**GalCer 18:1;O2/26:1**

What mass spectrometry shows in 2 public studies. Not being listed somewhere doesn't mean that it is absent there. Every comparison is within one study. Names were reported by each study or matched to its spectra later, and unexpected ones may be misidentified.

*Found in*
* liver (Homo sapiens) — 1 study
* blood plasma (Homo sapiens) — 1 study
* urine (Homo sapiens) — 1 study
* cortical neurons (Mus musculus) — 1 study

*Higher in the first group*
* cirrhosis vs normal liver [liver biopsies from human patients]: 2.1x (n=20)